## Methyltransferase domain-containing protein (CELE_H20J04.9), Caenorhabditis elegans [Q4W5T6]

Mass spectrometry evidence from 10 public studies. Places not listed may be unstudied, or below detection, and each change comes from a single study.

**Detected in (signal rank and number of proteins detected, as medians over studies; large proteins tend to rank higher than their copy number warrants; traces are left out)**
- young adult	rank 1900 of 5400 (1 study)
- whole animal	rank 2700 of 5500 (2 studies, 2300 to 3100)
- whole organism	rank 2600 of 4400 (2 studies, 2400 to 2900)
- whole body	rank 3200 of 5100 (3 studies, 3000 to 3600)

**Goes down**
- UV-B (60 mJ/cm2, 6 h) vs mock treatment [whole L1 larvae of Caenorhabditis elegans lin-52(n771) mutants]: 1.7× (n=5)
- day 5 vs day 1 of adulthood, wild type [whole adult C. elegans worms]: 1.9× (n=4)